Title: Sphingadienine

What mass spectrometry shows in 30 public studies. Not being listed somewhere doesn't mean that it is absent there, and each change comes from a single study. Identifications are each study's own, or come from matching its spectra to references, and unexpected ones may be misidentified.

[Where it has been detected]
- blood plasma (Homo sapiens); 6 studies
- blood plasma (Mus musculus); 3 studies
- blood serum (Mus musculus); 3 studies
- skeletal muscle (Bos taurus); 2 studies
- colon contents (Mus musculus); 2 studies
- cecal contents (Mus musculus); 2 studies
- right ventricle (Rattus norvegicus); 2 studies
- edible part (Glycine max); 1 study
- blood serum (Homo sapiens); 1 study
- blood serum (Homo sapiens with Plasmodium falciparum); 1 study
- feces (Homo sapiens); 1 study
- fallopian tube epithelial cells (Homo sapiens); 1 study
- ovarian cancer cells (Homo sapiens); 1 study
- feces (Mus musculus); 1 study
- blood plasma (Mus musculus with Plasmodium chabaudi); 1 study
- cecum (Mus musculus with Escherichia coli); 1 study
- cecum (Mus musculus); 1 study
- cultured kidney cells (Mus musculus); 1 study
- heart (Mus musculus); 1 study
- stomach contents (Mus musculus); 1 study
- proximal small intestine contents (Mus musculus); 1 study
- mid small intestine contents (Mus musculus); 1 study
- distal small intestine contents (Mus musculus); 1 study
- bronchoalveolar lavage fluid (Mus musculus); 1 study
- gastrocnemius muscle (Mus musculus); 1 study
- hippocampus (Rattus norvegicus); 1 study
- blood plasma (Rattus norvegicus); 1 study
- edible part (Spinacia oleracea); 1 study
- edible part (Zea mays); 1 study
- feces (microbial community with Homo sapiens); 1 study

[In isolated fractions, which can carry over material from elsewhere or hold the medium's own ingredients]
- kidney cortex, mitochondria (Rattus norvegicus); 1 study

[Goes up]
- gastrocnemius muscle of young (8-week-old) male mice; KPC tumor-bearing vs saline control, young mice: 2-fold (n=5)

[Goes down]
- luminal contents of the cecum of C57BL/6 mice; amoxicillin vs vehicle: 2.9-fold (n=6)
- luminal contents of the colon of C57BL/6 mice; amoxicillin vs vehicle: 1.8-fold (n=5)